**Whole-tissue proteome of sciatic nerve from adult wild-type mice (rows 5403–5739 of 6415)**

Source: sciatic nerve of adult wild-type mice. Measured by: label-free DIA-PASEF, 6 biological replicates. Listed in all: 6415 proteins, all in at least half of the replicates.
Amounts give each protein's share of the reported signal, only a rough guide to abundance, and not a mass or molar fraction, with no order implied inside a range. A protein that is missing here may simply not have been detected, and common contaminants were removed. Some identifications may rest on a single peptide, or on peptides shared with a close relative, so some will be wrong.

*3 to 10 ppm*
  Aar2 Protein AAR2 homolog [Q9D2V5]
  Abca3 Phospholipid-transporting ATPase ABCA3 [Q8R420]
  Abcb11 Bile salt export pump [Q9QY30]
  Abhd15 Protein ABHD15 [Q5F2F2]
  Ache Acetylcholinesterase [P21836]
  Ackr1 Atypical chemokine receptor 1 [Q9QUI6]
  Acp5 Tartrate-resistant acid phosphatase type 5 [Q05117]
  Adamtsl1 ADAMTS-like protein 1 [Q8BLI0]
  Adap2 Arf-GAP with dual PH domain-containing protein 2 [Q8R2V5]
  Adprhl1 Inactive ADP-ribosyltransferase ARH2 [Q8BGK2]
  Adra2a Alpha-2A adrenergic receptor [Q01338]
  Afg1l AFG1-like ATPase [Q3V384]
  Aftph Aftiphilin [Q80WT5]
  Aif1 Allograft inflammatory factor 1 [O70200]
  Aldh1b1 Aldehyde dehydrogenase X, mitochondrial [Q9CZS1]
  Aldh1l2 Mitochondrial 10-formyltetrahydrofolate dehydrogenase [Q8K009]
  Alg1 Chitobiosyldiphosphodolichol beta-mannosyltransferase [Q921Q3]
  Alg14 UDP-N-acetylglucosamine transferase subunit ALG14 [Q9D081]
  Alpl Alkaline phosphatase, tissue-nonspecific isozyme [P09242]
  Ankrd28 Serine/threonine-protein phosphatase 6 regulatory ankyrin repeat subunit A [Q505D1]
  Apc Adenomatous polyposis coli protein [Q61315]
  Aplp1 Amyloid beta precursor like protein 1 [Q03157]
  Arg1 Arginase-1 [Q61176]
  Arhgap32 Rho GTPase-activating protein 32 [Q811P8]
  Arhgap42 Rho GTPase-activating protein 42 [B2RQE8]
  Arhgef28 Rho guanine nucleotide exchange factor 28 [P97433]
  Arhgef37 Rho guanine nucleotide exchange factor 37 [A1IGU4]
  Atat1 Alpha-tubulin N-acetyltransferase 1 [Q8K341]
  Atg2a Autophagy-related protein 2 homolog A [Q6P4T0]
  Atp2c1 Calcium-transporting ATPase type 2C member 1 [Q80XR2]
  Atrx Transcriptional regulator ATRX [Q61687]
  Bccip BRCA2 and CDKN1A-interacting protein [Q9CWI3]
  Bop1 Ribosome biogenesis protein BOP1 [P97452]
  Bri3bp BRI3-binding protein [Q8BXV2]
  Ca8 Carbonic anhydrase-related protein [P28651]
  Cabp1 Calcium-binding protein 1 [Q9JLK7]
  Cacna2d2 Voltage-dependent calcium channel subunit alpha-2/delta-2 [Q6PHS9]
  Castor2 Cytosolic arginine sensor for mTORC1 subunit 2 [Q8CAB8]
  Ccdc88a Girdin [Q5SNZ0]
  Cd2bp2 CD2 antigen cytoplasmic tail-binding protein 2 [Q9CWK3]
  Cdc123 Translation initiation factor eIF2 assembly protein [Q8CII2]
  Cdc23 Cell division cycle protein 23 homolog [Q8BGZ4]
  Cdk11b Cyclin-dependent kinase 11B [P24788]
  Cdkn1c Cyclin-dependent kinase inhibitor 1C [P49919]
  Cers1 Ceramide synthase 1 [P27545]
  Ciao1 Probable cytosolic iron-sulfur protein assembly protein CIAO1 [Q99KN2]
  Ciao3 Cytosolic iron-sulfur assembly component 3 [Q7TMW6]
  Clcn4 H(+)/Cl(-) exchange transporter 4 [Q61418]
  Clec11a C-type lectin domain family 11 member A [O88200]
  Clgn Calmegin [P52194]
  Clic6 Chloride intracellular channel protein 6 [Q8BHB9]
  Clmn Calmin [Q8C5W0]
  Cln8 Protein CLN8 [Q9QUK3]
  Clvs2 Clavesin-2 [Q8BG92]
  Cnot11 CCR4-NOT transcription complex subunit 11 [Q9CWN7]
  Cnot2 CCR4-NOT transcription complex subunit 2 [Q8C5L3]
  Coa7 Cytochrome c oxidase assembly factor 7 [Q921H9]
  Cog1 Conserved oligomeric Golgi complex subunit 1 [Q9Z160]
  Cog2 Conserved oligomeric Golgi complex subunit 2 [Q921L5]
  Cpsf4 Cleavage and polyadenylation specificity factor subunit 4 [Q8BQZ5]
  Crtc2 CREB-regulated transcription coactivator 2 [Q3U182]
  Cttnbp2 Cortactin-binding protein 2 [B9EJA2]
  Cux1
  Dbndd2 Dysbindin domain-containing protein 2 [Q9CRD4]
  Dcaf1 DDB1- and CUL4-associated factor 1 [Q80TR8]
  Ddn Dendrin [Q80TS7]
  Ddr1 Epithelial discoidin domain-containing receptor 1 [Q03146]
  Decr2 Peroxisomal 2,4-dienoyl-CoA reductase [(3E)-enoyl-CoA-producing] [Q9WV68]
  Dido1 Death-inducer obliterator 1 [Q8C9B9]
  Dkc1 H/ACA ribonucleoprotein complex subunit DKC1 [Q9ESX5]
  Dmap1 DNA methyltransferase 1-associated protein 1 [Q9JI44]
  Dnajb14 DnaJ homolog subfamily B member 14 [Q149L6]
  Dnajc1 DnaJ homolog subfamily C member 1 [Q61712]
  Dnmt1 DNA (cytosine-5)-methyltransferase 1 [P13864]
  Dock5 Dedicator of cytokinesis protein 5 [B2RY04]
  Dpf2 Zinc finger protein ubi-d4 [Q61103]
  Dph6 Diphthine--ammonia ligase [Q9CQ28]
  Dusp29 Dual specificity phosphatase 29 [Q8BK84]
  Dyrk1a Dual specificity tyrosine-phosphorylation-regulated kinase 1A [Q61214]
  Ebf2/Ebf3/Ebf4 Transcription factor COE2 [O08792]
  Ebna1bp2 Probable rRNA-processing protein EBP2 [Q9D903]
  Echdc2 Enoyl-CoA hydratase domain-containing protein 2, mitochondrial [Q3TLP5]
  Eif2s3y Eukaryotic translation initiation factor 2 subunit 3, Y-linked [Q9Z0N2]
  Eif5a2 Eukaryotic translation initiation factor 5A-2 [Q8BGY2]
  Emc10 ER membrane protein complex subunit 10 [Q3TAS6]
  Ensa Alpha-endosulfine [P60840]
  Erbb2 Receptor tyrosine-protein kinase erbB-2 [P70424]
  Exosc1 Exosome complex component CSL4 [Q9DAA6]
  Exosc10 Exosome complex component 10 [P56960]
  Fam120b Constitutive coactivator of peroxisome proliferator-activated receptor gamma [Q6RI63]
  Fam20b Glycosaminoglycan xylosylkinase [Q8VCS3]
  Fbxl16 F-box/LRR-repeat protein 16 [A2RT62]
  Fbxl8 F-box/LRR-repeat protein 8 [Q8CIG9]
  Fbxo30 F-box only protein 30 [Q8BJL1]
  Fchsd2 F-BAR and double SH3 domains protein 2 [Q3USJ8]
  Fgfr1 Fibroblast growth factor receptor 1 [P16092]
  Fkbp11 Peptidyl-prolyl cis-trans isomerase FKBP11 [Q9D1M7]
  Fkbp7 Peptidyl-prolyl cis-trans isomerase FKBP7 [O54998]
  Focad Focadhesin [A2AKG8]
  Foxk1 Forkhead box protein K1 [P42128]
  Foxo1 Forkhead box protein O1 [Q9R1E0]
  Fto Alpha-ketoglutarate-dependent dioxygenase FTO [Q8BGW1]
  Fut11 GDP-fucose protein O-fucosyltransferase 4 [Q8BHC9]
  Fyttd1 UAP56-interacting factor [Q91Z49]
  Gab2 GRB2-associated-binding protein 2 [Q9Z1S8]
  Gad1 Glutamate decarboxylase 1 [P48318]
  Gad2 Glutamate decarboxylase 2 [P48320]
  Gadd45gip1 Large ribosomal subunit protein mL64 [Q9CR59]
  Galt Galactose-1-phosphate uridylyltransferase [Q03249]
  Gatad2a Transcriptional repressor p66 alpha [Q8CHY6]
  Get1 Guided entry of tail-anchored proteins factor 1 [Q8K0D7]
  Ggcx Vitamin K-dependent gamma-carboxylase [Q9QYC7]
  Gid8 Glucose-induced degradation protein 8 homolog [Q9D7M1]
  Git2 ARF GTPase-activating protein GIT2 [Q9JLQ2]
  Gm10881
  Golim4 Golgi integral membrane protein 4 [Q8BXA1]
  Gp1bb Platelet glycoprotein Ib beta chain [P56400]
  Gpaa1 GPI-anchor transamidase component GPAA1 [Q9WTK3]
  Gpam Glycerol-3-phosphate acyltransferase 1, mitochondrial [Q61586]
  Gramd4 GRAM domain-containing protein 4 [Q8CB44]
  Grid2ip Delphilin [Q0QWG9]
  Gspt2 Eukaryotic peptide chain release factor GTP-binding subunit ERF3B [Q149F3]
  Gtf3c2 General transcription factor 3C polypeptide 2 [Q8BL74]
  Guf1 Translation factor Guf1, mitochondrial [Q8C3X4]
  Hecw1 E3 ubiquitin-protein ligase HECW1 [Q8K4P8]
  Hexim1 Protein HEXIM1 [Q8R409]
  Hfe Hereditary hemochromatosis protein homolog [P70387]
  Homer2 Homer protein homolog 2 [Q9QWW1]
  Hrh1 Histamine H1 receptor [P70174]
  Hs2st1 Heparan sulfate 2-O-sulfotransferase 1 [Q8R3H7]
  Hspb11
  Htr1a 5-hydroxytryptamine receptor 1A [Q64264]
  Ica1 Islet cell autoantigen 1 [P97411]
  Ifih1 Interferon-induced helicase C domain-containing protein 1 [Q8R5F7]
  Ifit2 Interferon-induced protein with tetratricopeptide repeats 2 [Q64112]
  Ift27 Intraflagellar transport protein 27 homolog [Q9D0P8]
  Il10rb Interleukin-10 receptor subunit beta [Q61190]
  Inpp5b Type II inositol 1,4,5-trisphosphate 5-phosphatase [Q8K337]
  Insc Protein inscuteable homolog [Q3HNM7]
  Ipo13 Importin-13 [Q8K0C1]
  Irs1 Insulin receptor substrate 1 [P35569]
  Irs2 Insulin receptor substrate 2 [P81122]
  Isg20l2 Interferon-stimulated 20 kDa exonuclease-like 2 [Q3U1G5]
  Isy1 Pre-mRNA-splicing factor ISY1 homolog [Q69ZQ2]
  Itfg2 KICSTOR complex protein ITFG2 [Q91WI7]
  Itm2a Integral membrane protein 2A [Q61500]
  Itpkc Inositol-trisphosphate 3-kinase C [Q7TS72]
  Kcnab1 Voltage-gated potassium channel subunit beta-1 [P63143]
  Kcnc3 Voltage-gated potassium channel KCNC3 [Q63959]
  Kctd21 BTB/POZ domain-containing protein KCTD21 [Q3URF8]
  Kdm1a Lysine-specific histone demethylase 1A [Q6ZQ88]
  Ksr1 Kinase suppressor of Ras 1 [Q61097]
  Lama3 Laminin subunit alpha-3 [Q61789]
  Larp6 La-related protein 6 [Q8BN59]
  Lcat Phosphatidylcholine-sterol acyltransferase [P16301]
  Leprot Leptin receptor gene-related protein [O89013]
  Leprotl1 Leptin receptor overlapping transcript-like 1 [Q9CQ74]
  Lmbrd2 G-protein coupled receptor-associated protein LMBRD2 [Q8C561]
  Loxl2 Lysyl oxidase homolog 2 [P58022]
  Lpcat4 Lysophospholipid acyltransferase LPCAT4 [Q6NVG1]
  Lrrc17 Leucine-rich repeat-containing protein 17 [Q9CXD9]
  Lrrc58 Leucine-rich repeat-containing protein 58 [Q3UGP9]
  Lyz1 Lysozyme C-1 [P17897]
  Map2k5 Dual specificity mitogen-activated protein kinase kinase 5 [Q9WVS7]
  Map4k3 Mitogen-activated protein kinase kinase kinase kinase 3 [Q99JP0]
  Mapk7 Mitogen-activated protein kinase 7 [Q9WVS8]
  Mark4 MAP/microtubule affinity-regulating kinase 4 [Q8CIP4]
  Masp2 Mannan-binding lectin serine protease 2 [Q91WP0]
  Mboat2 Membrane-bound glycerophospholipid O-acyltransferase 2 [Q8R3I2]
  Mcmbp Mini-chromosome maintenance complex-binding protein [Q8R3C0]
  Med25 Mediator of RNA polymerase II transcription subunit 25 [Q8VCB2]
  Met Hepatocyte growth factor receptor [P16056]
  Miga2 Mitoguardin 2 [Q8BK03]
  Mipep Mitochondrial intermediate peptidase [A6H611]
  Mknk1 MAP kinase-interacting serine/threonine-protein kinase 1 [O08605]
  Mrpl13 Large ribosomal subunit protein uL13m [Q9D1P0]
  Mrpl24 Large ribosomal subunit protein uL24m [Q9CQ06]
  Mrpl45 Large ribosomal subunit protein mL45 [Q9D0Q7]
  Mrps16 Small ribosomal subunit protein bS16m [Q9CPX7]
  Mrps28 Small ribosomal subunit protein bS1m [Q9CY16]
  Mrps30 Large ribosomal subunit protein mL65 [Q9D0G0]
  Mrps33 Small ribosomal subunit protein mS33 [Q9D2R8]
  Mt3 Metallothionein-3 [P28184]
  Mtif2 Translation initiation factor IF-2, mitochondrial [Q91YJ5]
  Mtmr10 Myotubularin-related protein 10 [Q7TPM9]
  Mtnd2
  Naa20 N-alpha-acetyltransferase 20 [P61600]
  Nab1 NGFI-A-binding protein 1 [Q61122]
  Nars2 Asparaginyl-tRNA synthetase [Q8BGV0]
  Nat10 RNA cytidine acetyltransferase [Q8K224]
  Nat9 Alpha/beta-tubulin-N-acetyltransferase 9 [Q3UG98]
  Nckap1l Nck-associated protein 1-like [Q8K1X4]
  Ncor2 Nuclear receptor corepressor 2 [Q9WU42]
  Nelfa Negative elongation factor A [Q8BG30]
  Nfic Nuclear factor 1 C-type [P70255]
  Nfx1 Transcriptional repressor NF-X1 [B1AY10]
  Nipa1 Magnesium transporter NIPA1 [Q8BHK1]
  Nlgn2/Nlgn3/Nlgn4l Neuroligin-2 [Q69ZK9]
  Nop10 H/ACA ribonucleoprotein complex subunit 3 [Q9CQS2]
  Ntan1 Protein N-terminal asparagine amidohydrolase [Q64311]
  Ntrk1 High affinity nerve growth factor receptor [Q3UFB7]
  Nudt19 Acyl-coenzyme A diphosphatase NUDT19 [P11930]
  Nufip2 FMR1-interacting protein NUFIP2 [Q5F2E7]
  Nup58 Nucleoporin p58/p45 [Q8R332]
  Paf1 RNA polymerase II-associated factor 1 homolog [Q8K2T8]
  Palm3 Paralemmin-3 [A2TJV2]
  Pamr1 Inactive serine protease PAMR1 [Q8BU25]
  Parl Presenilin-associated rhomboid-like protein, mitochondrial [Q5XJY4]
  Pcid2 PCI domain-containing protein 2 [Q8BFV2]
  Pde1b Dual specificity calcium/calmodulin-dependent 3',5'-cyclic nucleotide phosphodiesterase 1B [Q01065]
  Pde3a cGMP-inhibited 3',5'-cyclic phosphodiesterase 3A [Q9Z0X4]
  Pdzd11 PDZ domain-containing protein 11 [Q9CZG9]
  Peak1 Inactive tyrosine-protein kinase PEAK1 [Q69Z38]
  Pelp1 Proline-, glutamic acid- and leucine-rich protein 1 [Q9DBD5]
  Pex11b Peroxisomal membrane protein 11B [Q9Z210]
  Pfkfb1 6-phosphofructo-2-kinase/fructose-2,6-bisphosphatase 1 [P70266]
  Pgap1 GPI inositol-deacylase [Q3UUQ7]
  Phf2 Lysine-specific demethylase PHF2 [Q9WTU0]
  Pik3c2a Phosphatidylinositol 4-phosphate 3-kinase C2 domain-containing subunit alpha [Q61194]
  Pik3cb Phosphatidylinositol 4,5-bisphosphate 3-kinase catalytic subunit beta isoform [Q8BTI9]
  Pik3r2 Phosphatidylinositol 3-kinase regulatory subunit beta [O08908]
  Plac9 Placenta-specific protein 9 [Q8K262]
  Pnkd Probable thioesterase PNKD [Q69ZP3]
  Pold1 DNA polymerase delta catalytic subunit [P52431]
  Polr2m DNA-directed RNA polymerase II subunit GRINL1A [Q6P6I6]
  Ppp1r1b Protein phosphatase 1 regulatory subunit 1B [Q60829]
  Prkar1b cAMP-dependent protein kinase type I-beta regulatory subunit [P12849]
  Prkd1 Serine/threonine-protein kinase D1 [Q62101]
  Prpf38a Pre-mRNA-splicing factor 38A [Q4FK66]
  Prr14 Proline-rich protein 14 [Q7TPN9]
  Prr33 Proline-rich protein 33 [Q8C494]
  Prrg3 Transmembrane gamma-carboxyglutamic acid protein 3 [Q6PAQ9]
  Psmd10 26S proteasome non-ATPase regulatory subunit 10 [Q9Z2X2]
  Psme3ip1 PSME3-interacting protein [Q91WE2]
  Psmg3 Proteasome assembly chaperone 3 [Q9CZH3]
  Ptpn14 Tyrosine-protein phosphatase non-receptor type 14 [Q62130]
  Ptprg Receptor-type tyrosine-protein phosphatase gamma [Q05909]
  Qrsl1 Glutamyl-tRNA(Gln) amidotransferase subunit A, mitochondrial [Q9CZN8]
  Rasgef1c Ras-GEF domain-containing family member 1C [Q9D300]
  Rbks Ribokinase [Q8R1Q9]
  Rbm15 RNA-binding protein 15 [Q0VBL3]
  Rbm4 RNA-binding protein 4 [Q8C7Q4]
  Rbmxl1 RNA binding motif protein, X-linked-like-1 [Q91VM5]
  Rcan2 Calcipressin-2 [Q9JHG2]
  Rcbtb1 RCC1 and BTB domain-containing protein 1 [Q6NXM2]
  Rfc2 Replication factor C subunit 2 [Q9WUK4]
  Rfc4 Replication factor C subunit 4 [Q99J62]
  Rfesd Rieske domain-containing protein [Q8K2P6]
  Rnd3 Rho-related GTP-binding protein RhoE [P61588]
  Romo1 Reactive oxygen species modulator 1 [P60603]
  Rrp8 Ribosomal RNA-processing protein 8 [Q9DB85]
  Rsrc2 Arginine/serine-rich coiled-coil protein 2 [A2RTL5]
  S1pr3 Sphingosine 1-phosphate receptor 3 [Q9Z0U9]
  Saal1 Protein SAAL1 [Q9D2C2]
  Samd14 Sterile alpha motif domain-containing protein 14 [Q8K070]
  Scn10a Sodium channel protein type 10 subunit alpha [Q6QIY3]
  Sec16a Protein transport protein Sec16A [E9QAT4]
  Sema4d Semaphorin-4D [O09126]
  Serpina7 Thyroxine-binding globulin [P61939]
  Serpini1 Neuroserpin [O35684]
  Sesn1 Sestrin-1 [P58006]
  Sf3b5 Splicing factor 3B subunit 5 [Q923D4]
  Sirt3 NAD-dependent protein deacetylase sirtuin-3 [Q8R104]
  Slc25a17 Peroxisomal membrane protein PMP34 [O70579]
  Slc35a1 CMP-sialic acid transporter [Q61420]
  Slc38a10 Solute carrier family 38 member 10 [Q5I012]
  Slc38a2 Sodium-coupled neutral amino acid symporter 2 [Q8CFE6]
  Slc7a2 Cationic amino acid transporter 2 [P18581]
  Smcr8 Guanine nucleotide exchange protein SMCR8 [Q3UMB5]
  Smdt1 Essential MCU regulator, mitochondrial [Q9DB10]
  Smg1 Serine/threonine-protein kinase SMG1 [Q8BKX6]
  Smpd2 Sphingomyelin phosphodiesterase 2 [O70572]
  Snrk SNF-related serine/threonine-protein kinase [Q8VDU5]
  Snx11 Sorting nexin-11 [Q91WL6]
  Spag7 Sperm-associated antigen 7 [Q7TNE3]
  Spint1 Kunitz-type protease inhibitor 1 [Q9R097]
  Spire1 Protein spire homolog 1 [Q52KF3]
  Sptlc1 Serine palmitoyltransferase 1 [O35704]
  Sqle Squalene monooxygenase [P52019]
  Stim2 Stromal interaction molecule 2 [P83093]
  Stk19
  Stn1 CST complex subunit STN1 [Q8K2X3]
  Sumf1 Formylglycine-generating enzyme [Q8R0F3]
  Synrg Synergin gamma [Q5SV85]
  Taok2 Serine/threonine-protein kinase TAO2 [Q6ZQ29]
  Tbrg4 FAST kinase domain-containing protein 4 [Q91YM4]
  Telo2 Telomere length regulation protein TEL2 homolog [Q9DC40]
  Tfcp2 Alpha-globin transcription factor CP2 [Q9ERA0]
  Tfip11 Tuftelin-interacting protein 11 [Q9ERA6]
  Tgfbrap1 Transforming growth factor-beta receptor-associated protein 1 [Q3UR70]
  Thbs2 Thrombospondin-2 [Q03350]
  Thoc7 THO complex subunit 7 homolog [Q7TMY4]
  Timm9 Mitochondrial import inner membrane translocase subunit Tim9 [Q9WV98]
  Tk2 Thymidine kinase 2, mitochondrial [Q9R088]
  Tm7sf2 Delta(14)-sterol reductase TM7SF2 [Q71KT5]
  Tm9sf1 Transmembrane 9 superfamily member 1 [Q9DBU0]
  Tmco1 Calcium load-activated calcium channel [Q921L3]
  Tmem214 Transmembrane protein 214 [Q8BM55]
  Tmem222 Transmembrane protein 222 [Q8BVA2]
  Tmem229a Transmembrane protein 229A [B9EJI9]
  Tmem38b Trimeric intracellular cation channel type B [Q9DAV9]
  Tmem41b Transmembrane protein 41B [Q8K1A5]
  Tnip1 TNFAIP3-interacting protein 1 [Q9WUU8]
  Tom1l1 TOM1-like protein 1 [Q923U0]
  Tor1a Torsin-1A [Q9ER39]
  Tor3a Torsin-3A [Q9ER38]
  Tp53bp1 TP53-binding protein 1 [P70399]
  Tp53bp2 Apoptosis-stimulating of p53 protein 2 [Q8CG79]
  Tp53rk
  Traf7 E3 ubiquitin-protein ligase TRAF7 [Q922B6]
  Trappc10 Trafficking protein particle complex subunit 10 [Q3TLI0]
  Trex1 Three-prime repair exonuclease 1 [Q91XB0]
  Trim9 E3 ubiquitin-protein ligase TRIM9 [Q8C7M3]
  Tsc1 Hamartin [Q9EP53]
  Tsc22d3 TSC22 domain family protein 3 [Q9Z2S7]
  Ttbk2 Tau-tubulin kinase 2 [Q3UVR3]
  Ttc28 Tetratricopeptide repeat protein 28 [Q80XJ3]
  Ttc4 Tetratricopeptide repeat protein 4 [Q8R3H9]
  Ttc7a Tetratricopeptide repeat protein 7A [Q8BGB2]
  Tubgcp3 Gamma-tubulin complex component 3 [P58854]
  Tut7 Terminal uridylyltransferase 7 [Q5BLK4]
  Tyw5 tRNA wybutosine-synthesizing protein 5 [A2RSX7]
  Uqcr11 Cytochrome b-c1 complex subunit 10 [Q9CPX8]
  Vars2 Valine--tRNA ligase, mitochondrial [Q3U2A8]
  Vps37b Vacuolar protein sorting-associated protein 37B [Q8R0J7]
  Wapl Wings apart-like protein homolog [Q65Z40]
  Wipf1 WAS/WASL-interacting protein family member 1 [Q8K1I7]
  Xaf1 XIAP-associated factor 1 [Q5NBU8]
  Xirp1 Xin actin-binding repeat-containing protein 1 [O70373]
  Yif1b Protein YIF1B [Q9CX30]
  Zc3h4 Zinc finger CCCH domain-containing protein 4 [Q6ZPZ3]
  Zcchc24 Zinc finger CCHC domain-containing protein 24 [B2RVL6]
  Zcchc8 Zinc finger CCHC domain-containing protein 8 [Q9CYA6]
  Zeb1 Zinc finger E-box-binding homeobox 1 [Q64318]
  Zfyve1 Zinc finger FYVE domain-containing protein 1 [Q810J8]
  Zg16 Zymogen granule membrane protein 16 [Q8K0C5]
  Znf22 Zinc finger protein 22 [Q9ERU3]